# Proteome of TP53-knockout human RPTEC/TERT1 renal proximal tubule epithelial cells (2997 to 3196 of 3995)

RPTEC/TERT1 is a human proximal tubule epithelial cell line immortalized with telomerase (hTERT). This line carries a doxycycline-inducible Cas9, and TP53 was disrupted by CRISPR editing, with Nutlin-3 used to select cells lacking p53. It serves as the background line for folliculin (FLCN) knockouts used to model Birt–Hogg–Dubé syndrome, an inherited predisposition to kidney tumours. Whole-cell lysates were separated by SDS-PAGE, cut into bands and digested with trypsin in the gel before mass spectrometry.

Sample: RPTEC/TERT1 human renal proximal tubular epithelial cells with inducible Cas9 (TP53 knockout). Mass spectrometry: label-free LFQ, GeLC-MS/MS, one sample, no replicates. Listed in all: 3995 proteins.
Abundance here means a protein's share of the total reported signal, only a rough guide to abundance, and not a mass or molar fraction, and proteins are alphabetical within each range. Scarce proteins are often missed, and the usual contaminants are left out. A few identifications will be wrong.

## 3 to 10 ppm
gene,protein_name
ACBD6,Acyl-CoA-binding domain-containing protein 6
ACP2,Lysosomal acid phosphatase
ACYP1,Acylphosphatase-1
ADISSP,Adipose-secreted signaling protein
AKAP9,A-kinase anchor protein 9
ANAPC7,Anaphase-promoting complex subunit 7
ANKRD28,Serine/threonine-protein phosphatase 6 regulatory ankyrin repeat subunit A
ANKZF1,tRNA endonuclease ANKZF1
ARAP1,"Arf-GAP with Rho-GAP domain, ANK repeat and PH domain-containing protein 1"
ARHGAP12,Rho GTPase-activating protein 12
ARHGEF12,Rho guanine nucleotide exchange factor 12
ARL6IP4,ADP-ribosylation factor-like protein 6-interacting protein 4
ASAP2,"Arf-GAP with SH3 domain, ANK repeat and PH domain-containing protein 2"
ATL2,Atlastin-2
ATOX1,Copper transport protein ATOX1
ATP2B1,Plasma membrane calcium-transporting ATPase 1
ATRX,Transcriptional regulator ATRX
BAIAP2,BAR/IMD domain-containing adapter protein 2
BAIAP2L1,BAR/IMD domain-containing adapter protein 2-like 1
BCL2L1,Bcl-2-like protein 1
BRD2,Bromodomain-containing protein 2
BRI3BP,BRI3-binding protein
C9orf78,Splicing factor C9orf78
CDC23,Cell division cycle protein 23 homolog
CDK17/CDK18,Cyclin-dependent kinase 17
CDK9,Cyclin-dependent kinase 9
CEP55,Centrosomal protein of 55 kDa
CHAF1B,Chromatin assembly factor 1 subunit B
CHEK1,Serine/threonine-protein kinase Chk1
CHM,Rab proteins geranylgeranyltransferase component A 1
CLCC1,Chloride channel CLIC-like protein 1
COA4,"Cytochrome c oxidase assembly factor 4 homolog, mitochondrial"
COA6,Cytochrome c oxidase assembly factor 6 homolog
COA7,Cytochrome c oxidase assembly factor 7
COG7,Conserved oligomeric Golgi complex subunit 7
COMMD3,COMM domain-containing protein 3
COX7A2,"Cytochrome c oxidase subunit 7A2, mitochondrial"
CREB1/CREM,Cyclic AMP-responsive element-binding protein 1
CRYZL1,Quinone oxidoreductase-like protein 1
CTR9,RNA polymerase-associated protein CTR9 homolog
CYB5R1,NADH-cytochrome b5 reductase 1
DAB2,Disabled homolog 2
DAXX,Death domain-associated protein 6
DCAF8,DDB1- and CUL4-associated factor 8
DENND10/DENND10P1,DENN domain-containing protein 10
DNAJC19,Mitochondrial import inner membrane translocase subunit TIM14
DPF2,Zinc finger protein ubi-d4
EEF1A2,Elongation factor 1-alpha 2
EGFR/ERBB2,Epidermal growth factor receptor
EIF2AK4,eIF-2-alpha kinase GCN2
EIF4G3,Eukaryotic translation initiation factor 4 gamma 3
EML3,Echinoderm microtubule-associated protein-like 3
ENOPH1,Enolase-phosphatase E1
EPCAM,Epithelial cell adhesion molecule
ERGIC2,Endoplasmic reticulum-Golgi intermediate compartment protein 2
FOSL2,Fos-related antigen 2
FTL,Ferritin light chain
GABPA,GA-binding protein alpha chain
GADD45GIP1,Large ribosomal subunit protein mL64
GAK,Cyclin-G-associated kinase
GALNT6,Polypeptide N-acetylgalactosaminyltransferase 6
GAPVD1,GTPase-activating protein and VPS9 domain-containing protein 1
GEMIN4,Gem-associated protein 4
GIT1,ARF GTPase-activating protein GIT1
GLYR1,Cytokine-like nuclear factor N-PAC
GM2A,Ganglioside GM2 activator
GMDS,"GDP-mannose 4,6 dehydratase"
GMPPA,Mannose-1-phosphate guanylyltransferase regulatory subunit alpha
GOLPH3,Golgi phosphoprotein 3
GRB10,Growth factor receptor-bound protein 10
GSDMD,Gasdermin-D
GUK1,Guanylate kinase
HCCS,Holocytochrome c-type synthase
HDAC7,Histone deacetylase 7
HDGFL3,Hepatoma-derived growth factor-related protein 3
HECTD3,E3 ubiquitin-protein ligase HECTD3
HLTF,Helicase-like transcription factor
HNRNPLL,Heterogeneous nuclear ribonucleoprotein L-like
HSPG2,Basement membrane-specific heparan sulfate proteoglycan core protein
HTT,Huntingtin
HYI,Putative hydroxypyruvate isomerase
IFITM3,Interferon-induced transmembrane protein 3
IFT25,Intraflagellar transport protein 25 homolog
INTS1,Integrator complex subunit 1
IPO8,Importin-8
IVNS1ABP,Influenza virus NS1A-binding protein
JAK1/JAK2,Tyrosine-protein kinase JAK1
KDM3B,Lysine-specific demethylase 3B
L3HYPDH,Trans-3-hydroxy-L-proline dehydratase
LARP7,La-related protein 7
LRRFIP2,Leucine-rich repeat flightless-interacting protein 2
LSR,Lipolysis-stimulated lipoprotein receptor
LTV1,Protein LTV1 homolog
LUC7L,Putative RNA-binding protein Luc7-like 1
MAPKAPK2/TSSK3/PRKX,MAP kinase-activated protein kinase 2
MAPRE2/MAPRE3,Microtubule-associated protein RP/EB family member 2
MCCC1,"Methylcrotonoyl-CoA carboxylase subunit alpha, mitochondrial"
MET/FRK/SRMS/…,Hepatocyte growth factor receptor
METTL13,eEF1A lysine and N-terminal methyltransferase
MGME1,Mitochondrial genome maintenance exonuclease 1
MGST1,Microsomal glutathione S-transferase 1
MIA2,Melanoma inhibitory activity protein 2
MLST8,Target of rapamycin complex subunit LST8
MPDZ/PATJ,Multiple PDZ domain protein
MRPL47,Large ribosomal subunit protein uL29m
MRPS14,Small ribosomal subunit protein uS14m
MRPS33,Small ribosomal subunit protein mS33
MRRF,"Ribosome-recycling factor, mitochondrial"
MSH3,DNA mismatch repair protein Msh3
MTOR,Serine/threonine-protein kinase mTOR
MTPAP,"Poly(A) RNA polymerase, mitochondrial"
MZT2B/MZT2A,Mitotic-spindle organizing protein 2B
NAA25,"N-alpha-acetyltransferase 25, NatB auxiliary subunit"
NAXE,NAD(P)H-hydrate epimerase
NCAPD3,Condensin-2 complex subunit D3
NCBP3,Nuclear cap-binding protein subunit 3
NES,Nestin
NKRF,NF-kappa-B-repressing factor
NME3,Nucleoside diphosphate kinase 3
NOC3L,Nucleolar complex protein 3 homolog
NRBP1,Nuclear receptor-binding protein
NTMT1,N-terminal Xaa-Pro-Lys N-methyltransferase 1
NUCB2,Nucleobindin-2
NUDT3,Diphosphoinositol polyphosphate phosphohydrolase 1
OAS3,2'-5'-oligoadenylate synthase 3
OSBPL10,Oxysterol-binding protein-related protein 10
OXR1,Oxidation resistance protein 1
P3H4,Endoplasmic reticulum protein SC65
PAF1,RNA polymerase II-associated factor 1 homolog
PAK4,Serine/threonine-protein kinase PAK 4
PALS2,Protein PALS2
PEX19,Peroxisomal biogenesis factor 19
PITPNM1,Membrane-associated phosphatidylinositol transfer protein 1
PLXNA4/PLXNA2,Plexin-A4
PNKP,Bifunctional polynucleotide phosphatase/kinase
PNPLA6,Patatin-like phospholipase domain-containing protein 6
POGZ,Pogo transposable element with ZNF domain
POLD3,DNA polymerase delta subunit 3
PPHLN1,Periphilin-1
PPIE,Peptidyl-prolyl cis-trans isomerase E
PRP4K,Serine/threonine-protein kinase PRP4 homolog
PRPSAP2,Phosphoribosyl pyrophosphate synthase-associated protein 2
PSME3IP1,PSME3-interacting protein
PTGES2,Prostaglandin E synthase 2
PTPN14,Tyrosine-protein phosphatase non-receptor type 14
QTRT1,Queuine tRNA-ribosyltransferase catalytic subunit 1
RAB23,Ras-related protein Rab-23
RABGEF1,Rab5 GDP/GTP exchange factor
RABGGTA,Geranylgeranyl transferase type-2 subunit alpha
RASAL2,Ras GTPase-activating protein nGAP
RBM27,RNA-binding protein 27
RER1,Protein RER1
RHPN2/RHPN2P1,Rhophilin-2
RIPK2,Receptor-interacting serine/threonine-protein kinase 2
RMDN1,Regulator of microtubule dynamics protein 1
RRAGC/RRAGD,Ras-related GTP-binding protein C
RRP15,RRP15-like protein
RSRC2,Arginine/serine-rich coiled-coil protein 2
RTCA,RNA 3'-terminal phosphate cyclase
SELENOF,Selenoprotein F
SHCBP1,SHC SH2 domain-binding protein 1
SIPA1L1,Signal-induced proliferation-associated 1-like protein 1
SLC25A10,Mitochondrial dicarboxylate carrier
SLC25A12,"Electrogenic aspartate/glutamate antiporter SLC25A12, mitochondrial"
SLC7A5/SLC7A7,Large neutral amino acids transporter small subunit 1
SPEN,Msx2-interacting protein
SPIN1,Spindlin-1
SPOUT1,28S rRNA (uridine-N(3))-methyltransferase
SRFBP1,Serum response factor-binding protein 1
SRSF5,Serine/arginine-rich splicing factor 5
SS18,Protein SSXT
STAT2,Signal transducer and activator of transcription 2
SUPT4H1,Transcription elongation factor SPT4
TAB1,TGF-beta-activated kinase 1 and MAP3K7-binding protein 1
TACO1,Translational activator of cytochrome c oxidase 1
TAOK1,Serine/threonine-protein kinase TAO1
THOC5,THO complex subunit 5
TIGAR,"Fructose-2,6-bisphosphatase TIGAR"
TKFC,Triokinase/FMN cyclase
TM9SF4,Transmembrane 9 superfamily member 4
TMED1,Transmembrane emp24 domain-containing protein 1
TMEM245,Transmembrane protein 245
TMX2,Thioredoxin-related transmembrane protein 2
TOM1L1,TOM1-like protein 1
TRAPPC12,Trafficking protein particle complex subunit 12
TRIM32,E3 ubiquitin-protein ligase TRIM32
TRIM47,E3 ubiquitin-protein ligase TRIM47
TRIP4,Activating signal cointegrator 1
TRNT1,"CCA tRNA nucleotidyltransferase 1, mitochondrial"
UBE2G2,Ubiquitin-conjugating enzyme E2 G2
UBR5,E3 ubiquitin-protein ligase UBR5
UFM1,Ubiquitin-fold modifier 1
USP39,Ubiquitin carboxyl-terminal hydrolase 39
VAMP7,Vesicle-associated membrane protein 7
VMA21,Vacuolar ATPase assembly integral membrane protein VMA21
VPS11,Vacuolar protein sorting-associated protein 11 homolog
VPS16,Vacuolar protein sorting-associated protein 16 homolog
VPS36,Vacuolar protein-sorting-associated protein 36
VPS52,Vacuolar protein sorting-associated protein 52 homolog
WDR6,tRNA (34-2'-O)-methyltransferase regulator WDR6